== Proteome of neurites isolated from human iPSC-derived NGN2 neurons grown on porous membranes (rows 1–374 of 5615) ==

Human iPSC-derived neurons made by doxycycline-induced neurogenin 2 expression were grown for 17 days on Boyden chamber membranes with 1 µm pores. Neurites cross the pores, but cell bodies cannot. The neurite fraction was collected by scraping the underside of the membrane. Proteins were measured by label-free data-independent acquisition mass spectrometry.

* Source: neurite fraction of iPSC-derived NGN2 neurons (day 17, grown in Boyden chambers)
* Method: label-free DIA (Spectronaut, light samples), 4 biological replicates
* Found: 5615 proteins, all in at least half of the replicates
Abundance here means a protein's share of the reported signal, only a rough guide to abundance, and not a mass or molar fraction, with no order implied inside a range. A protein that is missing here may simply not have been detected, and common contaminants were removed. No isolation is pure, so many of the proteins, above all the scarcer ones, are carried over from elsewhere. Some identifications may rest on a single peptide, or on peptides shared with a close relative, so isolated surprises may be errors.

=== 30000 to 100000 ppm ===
* Actin, cytoplasmic 1 (ACTB) [P60709]
* Tubulin alpha-1A chain (TUBA1A) [Q71U36]
* Tubulin beta-4B chain (TUBB4B) [P68371]

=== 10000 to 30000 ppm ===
* Elongation factor 1-alpha 1 (EEF1A1) [P68104]
* Alpha-internexin (INA) [Q16352]
* Neurofilament medium polypeptide (NEFM) [P07197]
* Pyruvate kinase PKM (PKM) [P14618]
* Tubulin beta-2A chain (TUBB2A) [Q13885]
* Tubulin beta-6 chain (TUBB6) [Q9BUF5]

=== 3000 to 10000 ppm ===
* Actin, aortic smooth muscle (ACTA2) [P62736]
* Sodium/potassium-transporting ATPase subunit alpha-3 (ATP1A3) [P13637]
* ATP synthase F(1) complex subunit alpha, mitochondrial (ATP5F1A) [P25705]
* ATP synthase F(1) complex subunit beta, mitochondrial (ATP5F1B) [P06576]
* Creatine kinase B-type (CKB) [P12277]
* Clathrin heavy chain 1 (CLTC) [Q00610]
* Contactin-1 (CNTN1) [Q12860]
* Dihydropyrimidinase-related protein 1 (CRMP1) [Q14194]
* Dihydropyrimidinase-related protein 2 (DPYSL2) [Q16555]
* Dihydropyrimidinase-related protein 3 (DPYSL3) [Q14195]
* Glyceraldehyde-3-phosphate dehydrogenase (GAPDH) [P04406]
* Guanine nucleotide-binding protein G(i) subunit alpha-2 (GNAI2) [P04899]
* Guanine nucleotide-binding protein G(o) subunit alpha (GNAO1) [P09471]
* Heat shock protein HSP 90-beta (HSP90AB1) [P08238]
* Heat shock cognate 71 kDa protein (HSPA8) [P11142]
* Microtubule-associated protein 1B (MAP1B) [P46821]
* Microtubule-associated protein tau (MAPT) [P10636]
* Malate dehydrogenase, mitochondrial (MDH2) [P40926]
* Neurofilament light polypeptide (NEFL) [P07196]
* Peptidyl-prolyl cis-trans isomerase A (PPIA) [P62937]
* Peroxiredoxin-1 (PRDX1) [Q06830]
* Peroxiredoxin-5, mitochondrial (PRDX5) [P30044]
* Reticulon-4 (RTN4) [Q9NQC3]
* ADP/ATP translocase 2 (SLC25A5) [P05141]
* Tubulin beta chain (TUBB) [P07437]
* Synaptic vesicle membrane protein VAT-1 homolog (VAT1) [Q99536]
* Transitional endoplasmic reticulum ATPase (VCP) [P55072]
* Non-selective voltage-gated ion channel VDAC3 (VDAC3) [Q9Y277]
* Vimentin (VIM) [P08670]
* 14-3-3 protein beta/alpha (YWHAB) [P31946]

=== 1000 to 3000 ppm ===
* Aconitate hydratase, mitochondrial (ACO2) [Q99798]
* Cytosolic acyl coenzyme A thioester hydrolase (ACOT7) [O00154]
* Alpha-adducin (ADD1) [P35611]
* Adenosylhomocysteinase (AHCY) [P23526]
* Fructose-bisphosphate aldolase A (ALDOA) [P04075]
* Annexin A5 (ANXA5) [P08758]
* ADP-ribosylation factor 3 (ARF3/ARF1) [P61204]
* Actin-related protein 2/3 complex subunit 4 (ARPC4) [P59998]
* Argininosuccinate synthase (ASS1) [P00966]
* Sodium/potassium-transporting ATPase subunit beta-1 (ATP1B1) [P05026]
* ATP synthase F(0) complex subunit g, mitochondrial (ATP5MG) [O75964]
* V-type proton ATPase 116 kDa subunit a 1 (ATP6V0A1) [Q93050]
* V-type proton ATPase catalytic subunit A (ATP6V1A) [P38606]
* Voltage-dependent calcium channel subunit alpha-2/delta-1 (CACNA2D1) [P54289]
* Calnexin (CANX) [P27824]
* F-actin-capping protein subunit beta (CAPZB) [P47756]
* Caspase-3 (CASP3) [P42574]
* Cofilin-1 (CFL1) [P23528]
* CB1 cannabinoid receptor-interacting protein 1 (CNRIP1) [Q96F85]
* Citrate synthase, mitochondrial (CS) [O75390]
* Coxsackievirus and adenovirus receptor (CXADR) [P78310]
* Drebrin (DBN1) [Q16643]
* Neuronal migration protein doublecortin (DCX) [O43602]
* Dynamin-2 (DNM2) [P50570]
* Dynamin-3 (DNM3) [Q9UQ16]
* Dihydropyrimidinase-related protein 5 (DPYSL5) [Q9BPU6]
* Cytoplasmic dynein 1 heavy chain 1 (DYNC1H1) [Q14204]
* EGF-like repeat and discoidin I-like domain-containing protein 3 (EDIL3) [O43854]
* Elongation factor 2 (EEF2) [P13639]
* Alpha-enolase (ENO1) [P06733]
* Gamma-enolase (ENO2) [P09104]
* Band 4.1-like protein 3 (EPB41L3) [Q9Y2J2]
* Fatty acid synthase (FASN) [P49327]
* Fascin (FSCN1) [Q16658]
* Rab GDP dissociation inhibitor beta (GDI2) [P50395]
* Guanine nucleotide-binding protein G(s) subunit alpha isoforms short (GNAS) [P63092]
* Guanine nucleotide-binding protein G(I)/G(S)/G(T) subunit beta-2 (GNB2) [P62879]
* Aspartate aminotransferase, mitochondrial (GOT2) [P00505]
* Glutathione S-transferase P (GSTP1) [P09211]
* Hyaluronan synthase 1 (HAS1) [Q92839]
* Hexokinase-1 (HK1) [P19367]
* Heat shock protein HSP 90-alpha (HSP90AA1) [P07900]
* Heat shock 70 kDa protein 1A (HSPA1A/HSPA1B) [P0DMV8]
* Heat shock-related 70 kDa protein 2 (HSPA2) [P54652]
* Stress-70 protein, mitochondrial (HSPA9) [P38646]
* 60 kDa heat shock protein, mitochondrial (HSPD1) [P10809]
* 10 kDa heat shock protein, mitochondrial (HSPE1) [P61604]
* Isocitrate dehydrogenase [NADP] cytoplasmic (IDH1) [O75874]
* Katanin p60 ATPase-containing subunit A-like 2 (KATNAL2) [Q8IYT4]
* Kinesin heavy chain isoform 5C (KIF5C) [O60282]
* Kinesin light chain 1 (KLC1) [Q07866]
* Importin subunit beta-1 (KPNB1) [Q14974]
* Neural cell adhesion molecule L1 (L1CAM) [P32004]
* L-lactate dehydrogenase B chain (LDHB) [P07195]
* Lecithin retinol acyltransferase (LRAT) [O95237]
* Limbic system-associated membrane protein (LSAMP) [Q13449]
* Microtubule-associated protein 1 light chain 3 beta 2 (MAP1LC3B2/MAP1LC3B) [A6NCE7]
* Malate dehydrogenase, cytoplasmic (MDH1) [P40925]
* Macrophage migration inhibitory factor (MIF) [P14174]
* Cytochrome c oxidase subunit 2 (MT-CO2) [P00403]
* Myosin-10 (MYH10) [P35580]
* Neural cell adhesion molecule 1 (NCAM1) [P13591]
* Nestin (NES) [P48681]
* Nucleoside diphosphate kinase B (NME2) [P22392]
* Vesicle-fusing ATPase (NSF) [P46459]
* Platelet-activating factor acetylhydrolase IB subunit alpha1 (PAFAH1B3) [Q15102]
* Protein disulfide-isomerase A3 (PDIA3) [P30101]
* Phosphatidylethanolamine-binding protein 1 (PEBP1) [P30086]
* Profilin-1 (PFN1) [P07737]
* Phosphoglycerate kinase 1 (PGK1) [P00558]
* Prohibitin 1 (PHB1) [P35232]
* D-3-phosphoglycerate dehydrogenase (PHGDH) [O43175]
* DNA-directed RNA polymerase I subunit RPA2 (POLR1B) [Q9H9Y6]
* Serine/threonine-protein phosphatase 2A 65 kDa regulatory subunit A alpha isoform (PPP2R1A) [P30153]
* Peroxiredoxin-2 (PRDX2) [P32119]
* Thioredoxin-dependent peroxide reductase, mitochondrial (PRDX3) [P30048]
* Protein kinase C gamma type (PRKCG) [P05129]
* Glycogen phosphorylase, brain form (PYGB) [P11216]
* Ras-related protein Rab-10 (RAB10) [P61026]
* Ras-related protein Rab-11A (RAB11A) [P62491]
* Ras-related protein Rab-11B (RAB11B) [Q15907]
* Ras-related protein Rab-1B (RAB1B) [Q9H0U4]
* Ras-related protein Rab-35 (RAB35) [Q15286]
* Ras-related protein Rab-6A (RAB6A) [P20340]
* Ras-related protein Rab-7a (RAB7A) [P51149]
* Ras-related C3 botulinum toxin substrate 1 (RAC1) [P63000]
* Ras-related protein Rap-1b (RAP1B) [P61224]
* Radixin (RDX) [P35241]
* Ubiquitin-ribosomal protein eS31 fusion protein (RPS27A) [P62979]
* Reticulon-1 (RTN1) [Q16799]
* Reticulon-3 (RTN3) [O95197]
* Protein RUFY3 (RUFY3) [Q7L099]
* Sal-like protein 2 (SALL2) [Q9Y467]
* Solute carrier family 25 member 3 (SLC25A3) [Q00325]
* Amino acid transporter heavy chain SLC3A2 (SLC3A2) [P08195]
* SPATS2-like protein (SPATS2L) [Q9NUQ6]
* Spectrin alpha chain, non-erythrocytic 1 (SPTAN1) [Q13813]
* Spectrin beta chain, non-erythrocytic 1 (SPTBN1) [Q01082]
* Stress-induced-phosphoprotein 1 (STIP1) [P31948]
* Syntaxin-1B (STX1B) [P61266]
* Syntaxin-2 (STX2) [P32856]
* Synaptophysin (SYP) [P08247]
* Synaptotagmin-1 (SYT1) [P21579]
* Thy-1 membrane glycoprotein (THY1) [P04216]
* Triosephosphate isomerase (TPI1) [P60174]
* Tubulin beta-3 chain (TUBB3) [Q13509]
* Elongation factor Tu, mitochondrial (TUFM) [P49411]
* Ubiquitin-like modifier-activating enzyme 1 (UBA1) [P22314]
* Ubiquitin-conjugating enzyme E2 N (UBE2N) [P61088]
* Ubiquitin-conjugating enzyme E2 variant 1 (UBE2V1) [Q13404]
* Ubiquitin carboxyl-terminal hydrolase isozyme L1 (UCHL1) [P09936]
* Ubiquitin carboxyl-terminal hydrolase 5 (USP5) [P45974]
* Non-selective voltage-gated ion channel VDAC2 (VDAC2) [P45880]
* 14-3-3 protein gamma (YWHAG) [P61981]

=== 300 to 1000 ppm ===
* Alanine--tRNA ligase, cytoplasmic (AARS1) [P49588]
* Medium-chain specific acyl-CoA dehydrogenase, mitochondrial (ACADM) [P11310]
* Acetyl-CoA acetyltransferase, cytosolic (ACAT2) [Q9BWD1]
* ATP-citrate synthase (ACLY) [P53396]
* Low molecular weight phosphotyrosine protein phosphatase (ACP1) [P24666]
* Alpha-actinin-1 (ACTN1) [P12814]
* Alpha-actinin-4 (ACTN4) [O43707]
* Alpha-centractin (ACTR1A) [P61163]
* Actin-related protein 2 (ACTR2) [P61160]
* Actin-related protein 3 (ACTR3) [P61158]
* Beta-adducin (ADD2) [P35612]
* Alcohol dehydrogenase class-3 (ADH5) [P11766]
* Actin filament-associated protein 1 (AFAP1) [Q8N556]
* Adenylate kinase isoenzyme 1 (AK1) [P00568]
* Adenylate kinase isoenzyme 5 (AK5) [Q9Y6K8]
* Alpha-aminoadipic semialdehyde dehydrogenase (ALDH7A1) [P49419]
* Ankyrin-2 (ANK2) [Q01484]
* Annexin A6 (ANXA6) [P08133]
* AP-1 complex subunit beta-1 (AP1B1) [Q10567]
* AP-2 complex subunit alpha-1 (AP2A1) [O95782]
* AP-2 complex subunit alpha-2 (AP2A2) [O94973]
* AP-2 complex subunit beta (AP2B1) [P63010]
* AP-2 complex subunit mu (AP2M1) [Q96CW1]
* AP-2 complex subunit sigma (AP2S1) [P53680]
* ADP-ribosylation factor 4 (ARF4) [P18085]
* ADP-ribosylation factor-like protein 3 (ARL3) [P36405]
* PRA1 family protein 3 (ARL6IP5) [O75915]
* ADP-ribosylation factor-like protein 8B (ARL8B) [Q9NVJ2]
* Alpha-tubulin N-acetyltransferase 1 (ATAT1) [Q5SQI0]
* ATP synthase F(1) complex subunit gamma, mitochondrial (ATP5F1C) [P36542]
* ATP synthase F(0) complex subunit f, mitochondrial (ATP5MF) [P56134]
* ATP synthase peripheral stalk subunit OSCP, mitochondrial (ATP5PO) [P48047]
* V-type proton ATPase subunit d 1 (ATP6V0D1) [P61421]
* V-type proton ATPase subunit B, brain isoform (ATP6V1B2) [P21281]
* V-type proton ATPase subunit E 1 (ATP6V1E1) [P36543]
* Bleomycin hydrolase (BLMH) [Q13867]
* Bromodomain testis-specific protein (BRDT) [Q58F21]
* Complement component 1 Q subcomponent-binding protein, mitochondrial (C1QBP) [Q07021]
* Calreticulin (CALR) [P27797]
* Cullin-associated NEDD8-dissociated protein 1 (CAND1) [Q86VP6]
* Adenylyl cyclase-associated protein 1 (CAP1) [Q01518]
* F-actin-capping protein subunit alpha-1 (CAPZA1) [P52907]
* Cysteine--tRNA ligase, cytoplasmic (CARS1) [P49589]
* T-complex protein 1 subunit beta (CCT2) [P78371]
* T-complex protein 1 subunit gamma (CCT3) [P49368]
* T-complex protein 1 subunit epsilon (CCT5) [P48643]
* T-complex protein 1 subunit eta (CCT7) [Q99832]
* T-complex protein 1 subunit theta (CCT8) [P50990]
* Cell division control protein 42 homolog (CDC42) [P60953]
* Cadherin-2 (CDH2) [P19022]
* Centrosomal protein of 170 kDa (CEP170) [Q5SW79]
* CGG triplet repeat-binding protein 1 (CGGBP1) [Q9UFW8]
* Cytoskeleton-associated protein 5 (CKAP5) [Q14008]
* Chloride intracellular channel protein 1 (CLIC1) [O00299]
* UMP-CMP kinase (CMPK1) [P30085]
* Cytosolic non-specific dipeptidase (CNDP2) [Q96KP4]
* Ciliary neurotrophic factor receptor subunit alpha (CNTFR) [P26992]
* Coronin-1B (CORO1B) [Q9BR76]
* Coronin-1C (CORO1C) [Q9ULV4]
* Cytochrome c oxidase subunit 4 isoform 1, mitochondrial (COX4I1) [P13073]
* Cytochrome c oxidase subunit 7A2, mitochondrial (COX7A2) [P14406]
* Copine-1 (CPNE1) [Q99829]
* Cellular retinoic acid-binding protein 1 (CRABP1) [P29762]
* Casein kinase II subunit alpha (CSNK2A1) [P68400]
* Catenin alpha-1 (CTNNA1) [P35221]
* NADH-cytochrome b5 reductase 3 (CYB5R3) [P00387]
* Serine/threonine-protein kinase DCLK1 (DCLK1) [O15075]
* N(G),N(G)-dimethylarginine dimethylaminohydrolase 1 (DDAH1) [O94760]
* Dihydrolipoyllysine-residue succinyltransferase component of 2-oxoglutarate dehydrogenase complex, mitochondrial (DLST) [P36957]
* Dynamin-1-like protein (DNM1L) [O00429]
* Dihydropyrimidinase-related protein 4 (DPYSL4) [O14531]
* Destrin (DSTN) [P60981]
* Cytoplasmic dynein 1 light intermediate chain 1 (DYNC1LI1) [Q9Y6G9]
* Elongation factor 1-alpha 2 (EEF1A2) [Q05639]
* Elongation factor 1-gamma (EEF1G) [P26641]
* Eukaryotic translation initiation factor 3 subunit E (EIF3E) [P60228]
* Eukaryotic initiation factor 4A-I (EIF4A1) [P60842]
* Eukaryotic translation initiation factor 5A-1 (EIF5A) [P63241]
* Transcription and mRNA export factor ENY2 (ENY2) [Q9NPA8]
* S-formylglutathione hydrolase (ESD) [P10768]
* Fatty acid-binding protein 5 (FABP5) [Q01469]
* Filamin-C (FLNC) [Q14315]
* Neutral alpha-glucosidase AB (GANAB) [Q14697]
* Glycine--tRNA ligase (GARS1) [P41250]
* Ganglioside-induced differentiation-associated protein 1 (GDAP1) [Q8TB36]
* Ganglioside-induced differentiation-associated protein 1-like 1 (GDAP1L1) [Q96MZ0]
* Glyoxalase domain-containing protein 4 (GLOD4) [Q9HC38]
* Guanine nucleotide-binding protein subunit alpha-11 (GNA11) [P29992]
* Guanine nucleotide-binding protein G(i) subunit alpha-3 (GNAI3) [P08754]
* Guanine nucleotide-binding protein G(q) subunit alpha (GNAQ) [P50148]
* Guanine nucleotide-binding protein G(z) subunit alpha (GNAZ) [P19086]
* Guanine nucleotide-binding protein G(I)/G(S)/G(T) subunit beta-1 (GNB1) [P62873]
* Aspartate aminotransferase, cytoplasmic (GOT1) [P17174]
* Glucose-6-phosphate isomerase (GPI) [P06744]
* Neuronal membrane glycoprotein M6-a (GPM6A) [P51674]
* Glutathione peroxidase 1 (GPX1) [P07203]
* Histone H2A type 1 (H2AC11/H2AC6/H2AC12/…) [P0C0S8]
* Trifunctional enzyme subunit beta, mitochondrial (HADHB) [P55084]
* Heterochromatin protein 1-binding protein 3 (HP1BP3) [Q5SSJ5]
* GTPase HRas (HRAS) [P01112]
* 3-hydroxyacyl-CoA dehydrogenase type-2 (HSD17B10) [Q99714]
* Endoplasmin (HSP90B1) [P14625]
* Heat shock 70 kDa protein 4 (HSPA4) [P34932]
* Endoplasmic reticulum chaperone BiP (HSPA5) [P11021]
* Isocitrate dehydrogenase [NADP], mitochondrial (IDH2) [P48735]
* MICOS complex subunit MIC60 (IMMT) [Q16891]
* Inositol monophosphatase 1 (IMPA1) [P29218]
* Inosine-5'-monophosphate dehydrogenase 2 (IMPDH2) [P12268]
* Kinesin-1 heavy chain (KIF5B) [P33176]
* Kinesin light chain 2 (KLC2) [Q9H0B6]
* Keratin, type II cytoskeletal 8 (KRT8) [P05787]
* Leucine-rich repeat-containing protein 47 (LRRC47) [Q8N1G4]
* Leucine-rich repeat serine/threonine-protein kinase 2 (LRRK2) [Q5S007]
* Lanosterol synthase (LSS) [P48449]
* Melanoma-associated antigen 4 (MAGEA4) [P43358]
* Microtubule-associated protein 4 (MAP4) [P27816]
* Mitogen-activated protein kinase 1 (MAPK1) [P28482]
* Mitogen-activated protein kinase 15 (MAPK15) [Q8TD08]
* Glutathione S-transferase 3, mitochondrial (MGST3) [O14880]
* MAGUK p55 subfamily member 2 (MPP2) [Q14168]
* Mitochondrial carrier homolog 2 (MTCH2) [Q9Y6C9]
* Unconventional myosin-Va (MYO5A) [Q9Y4I1]
* N-acetyl-D-glucosamine kinase (NAGK) [Q9UJ70]
* Nucleosome assembly protein 1-like 1 (NAP1L1) [P55209]
* Nucleosome assembly protein 1-like 4 (NAP1L4) [Q99733]
* Alpha-soluble NSF attachment protein (NAPA) [P54920]
* Neurochondrin (NCDN) [Q9UBB6]
* NADH dehydrogenase [ubiquinone] 1 alpha subcomplex subunit 13 (NDUFA13) [Q9P0J0]
* NADH dehydrogenase [ubiquinone] 1 alpha subcomplex subunit 9, mitochondrial (NDUFA9) [Q16795]
* NADH dehydrogenase [ubiquinone] 1 beta subcomplex subunit 6 (NDUFB6) [O95139]
* NADH-ubiquinone oxidoreductase 75 kDa subunit, mitochondrial (NDUFS1) [P28331]
* NADH dehydrogenase [ubiquinone] iron-sulfur protein 2, mitochondrial (NDUFS2) [O75306]
* NADH dehydrogenase [ubiquinone] iron-sulfur protein 3, mitochondrial (NDUFS3) [O75489]
* Neurofascin (NFASC) [O94856]
* Protein NipSnap homolog 1 (NIPSNAP1) [Q9BPW8]
* Puromycin-sensitive aminopeptidase (NPEPPS) [P55786]
* GTPase NRas (NRAS) [P01111]
* 2-oxoglutarate dehydrogenase complex component E1 (OGDH) [Q02218]
* Obg-like ATPase 1 (OLA1) [Q9NTK5]
* Ubiquitin thioesterase OTUB1 (OTUB1) [Q96FW1]
* Platelet-activating factor acetylhydrolase IB subunit beta (PAFAH1B1) [P43034]
* Platelet-activating factor acetylhydrolase IB subunit alpha2 (PAFAH1B2) [P68402]
* Bifunctional phosphoribosylaminoimidazole carboxylase/phosphoribosylaminoimidazole succinocarboxamide synthetase (PAICS) [P22234]
* Serine/threonine-protein kinase PAK 2 (PAK2) [Q13177]
* Pyruvate dehydrogenase E1 component subunit alpha, somatic form, mitochondrial (PDHA1) [P08559]
* Pyruvate dehydrogenase E1 component subunit beta, mitochondrial (PDHB) [P11177]
* Protein disulfide-isomerase A6 (PDIA6) [Q15084]
* ATP-dependent 6-phosphofructokinase, liver type (PFKL) [P17858]
* ATP-dependent 6-phosphofructokinase, muscle type (PFKM) [P08237]
* 6-phosphogluconate dehydrogenase, decarboxylating (PGD) [P52209]
* 6-phosphogluconolactonase (PGLS) [O95336]
* Prohibitin-2 (PHB2) [Q99623]
* 5'-3' exonuclease PLD3 (PLD3) [Q8IV08]
* Phospholipid phosphatase-related protein type 1 (PLPPR1) [Q8TBJ4]
* DNA-directed RNA polymerase III subunit RPC10 (POLR3K) [Q9Y2Y1]
* Inorganic pyrophosphatase (PPA1) [Q15181]
* Peptidyl-prolyl cis-trans isomerase B (PPIB) [P23284]
* Serine/threonine-protein phosphatase PP1-alpha catalytic subunit (PPP1CA) [P62136]
* Serine/threonine-protein phosphatase PP1-gamma catalytic subunit (PPP1CC) [P36873]
* Serine/threonine-protein phosphatase 2A catalytic subunit beta isoform (PPP2CB) [P62714]
* PRA1 family protein 2 (PRAF2) [O60831]
* Peroxiredoxin-6 (PRDX6) [P30041]
* Prolyl endopeptidase (PREP) [P48147]
* cAMP-dependent protein kinase type II-beta regulatory subunit (PRKAR2B) [P31323]
* Proteasome subunit alpha type-7 (PSMA7) [O14818]
* 26S proteasome regulatory subunit 4 (PSMC1) [P62191]
* 26S proteasome regulatory subunit 7 (PSMC2) [P35998]
* 26S proteasome regulatory subunit 6A (PSMC3) [P17980]
* Glycogen phosphorylase, muscle form (PYGM) [P11217]
* Ras-related protein Rab-14 (RAB14) [P61106]
* Ras-related protein Rab-2A (RAB2A) [P61019]
* Ras-related protein Rab-3A (RAB3A) [P20336]
* Ras-related protein Rab-5B (RAB5B) [P61020]
* Ras-related protein Ral-A (RALA) [P11233]
* Mitochondrial Rho GTPase 1 (RHOT1) [Q8IXI2]
* RuvB-like 1 (RUVBL1) [Q9Y265]
* RuvB-like 2 (RUVBL2) [Q9Y230]
* Sorting and assembly machinery component 50 homolog (SAMM50) [Q9Y512]
* Serine--tRNA ligase, cytoplasmic (SARS1) [P49591]
* Secretory carrier-associated membrane protein 5 (SCAMP5) [Q8TAC9]
* Septin-2 (SEPTIN2) [Q15019]
* Neuronal-specific septin-3 (SEPTIN3) [Q9UH03]
* Septin-7 (SEPTIN7) [Q16181]
* Sideroflexin-1 (SFXN1) [Q9H9B4]
* Sideroflexin-3 (SFXN3) [Q9BWM7]
* Mitochondrial 2-oxoglutarate/malate carrier protein (SLC25A11) [Q02978]
* Electrogenic aspartate/glutamate antiporter SLC25A13, mitochondrial (SLC25A13) [Q9UJS0]
* Mitochondrial adenyl nucleotide antiporter SLC25A24 (SLC25A24) [Q6NUK1]
* ADP/ATP translocase 1 (SLC25A4) [P12235]
* ADP/ATP translocase 3 (SLC25A6) [P12236]
* Acid sphingomyelinase-like phosphodiesterase 3b (SMPDL3B) [Q92485]
* Clathrin coat assembly protein AP180 (SNAP91) [O60641]
* snRNA-activating protein complex subunit 4 (SNAPC4) [Q5SXM2]
* Gamma-synuclein (SNCG) [O76070]
* Sorting nexin-12 (SNX12) [Q9UMY4]
* Syntaxin-binding protein 1 (STXBP1) [P61764]
* Synapsin-1 (SYN1) [P17600]
* Synaptogyrin-3 (SYNGR3) [O43761]
* Synaptotagmin-2 (SYT2) [Q8N9I0]
* Transgelin-3 (TAGLN3) [Q9UI15]
* T-complex protein 1 subunit alpha (TCP1) [P17987]
* Transketolase (TKT) [P29401]
* Tropomyosin alpha-3 chain (TPM3) [P06753]
* Tripartite motif-containing protein 2 (TRIM2) [Q9C040]
* Tubulin alpha-4A chain (TUBA4A) [P68366]
* Tubulin alpha chain-like 3 (TUBAL3) [A6NHL2]
* Tubulin beta-2B chain (TUBB2B) [Q9BVA1]
* Tubulin epsilon chain (TUBE1) [Q9UJT0]
* Ubiquitin-conjugating enzyme E2 L3 (UBE2L3) [P68036]
* Cytochrome b-c1 complex subunit 2, mitochondrial (UQCRC2) [P22695]
* Ubiquitin carboxyl-terminal hydrolase 14 (USP14) [P54578]
* Synaptic vesicle membrane protein VAT-1 homolog-like (VAT1L) [Q9HCJ6]
* Non-selective voltage-gated ion channel VDAC1 (VDAC1) [P21796]
* Vacuolar protein sorting-associated protein 35 (VPS35) [Q96QK1]
* Serine/threonine-protein kinase VRK1 (VRK1) [Q99986]
* WD repeat-containing protein 1 (WDR1) [O75083]
* Tyrosine--tRNA ligase, cytoplasmic (YARS1) [P54577]
* 14-3-3 protein epsilon (YWHAE) [P62258]
* 14-3-3 protein eta (YWHAH) [Q04917]
* 14-3-3 protein zeta/delta (YWHAZ) [P63104]
* Zinc finger MIZ domain-containing protein 1 (ZMIZ1) [Q9ULJ6]

The top of the list is dominated by tubulins, actin and neuronal intermediate filaments such as alpha-internexin, NEFM and NEFL. Axonal and growth-cone proteins, including tau, MAP1B, the CRMP family members DPYSL2, DPYSL3 and CRMP1, and contactin-1, also rank high. No histones appear among the most abundant proteins, which is consistent with little contamination by cell bodies.